**Sus scrofa RANBP2, RAN binding protein 2 [A0A287BSJ6]**

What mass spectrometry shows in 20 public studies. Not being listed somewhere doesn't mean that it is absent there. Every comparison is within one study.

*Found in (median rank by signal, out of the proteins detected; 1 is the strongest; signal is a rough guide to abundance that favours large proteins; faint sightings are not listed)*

* granulosa cells — rank 90 of 3700 (2 studies, 64 to 120)
* anterior pituitary cells — rank 300 of 6400 (1 study)
* pancreatic ductal organoids — rank 400 of 8300 (1 study)
* endometrium — rank 530 of 5100 (1 study)
* peripheral blood mononuclear cells — rank 460 of 2800 (1 study)
* glomerulus — rank 370 of 1400 (1 study)
* IPEC-J2 cells (Sus scrofa with Salmonella enterica) — rank 530 of 2100 (1 study)
* left atrium — rank 1000 of 5200 (1 study)
* right ventricle — rank 1000 of 5000 (1 study)
* right atrium — rank 1100 of 5200 (1 study)
* lung — rank 1200 of 6100 (1 study)
* left ventricle — rank 1100 of 5000 (1 study)
* kidney — rank 870 of 3300 (1 study)
* IPEC-J2 cells — rank 770 of 2000 (1 study)
* ileum — rank 1200 of 3300 (1 study)
* pancreas — rank 1700 of 6500 (2 studies, 1600 to 1800)
* cecum — rank 1300 of 3500 (1 study)
* duodenum — rank 1400 of 3500 (1 study)
* liver — rank 1800 of 5600 (1 study)
* longissimus dorsi muscle — rank 1800 of 5100 (1 study)
* skeletal muscle — rank 1400 of 3000 (1 study)
* stomach pylorus — rank 1600 of 3000 (1 study)
* cerebral cortex — rank 2100 of 4600 (1 study)
* lung — rank 2200 of 4600 (1 study)
* distal colon — rank 1900 of 3200 (1 study)
* proximal colon — rank 2000 of 3500 (1 study)
* jejunum — rank 2200 of 3500 (1 study)
* pituitary gland — rank 3400 of 6400 (1 study)
* caudate nucleus — rank 3400 of 5100 (1 study)

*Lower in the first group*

* 6 months vs 0 months old, large-body Lijiang pigs, in longissimus dorsi muscle of large-body Lijiang pigs: 1.6× (n=3)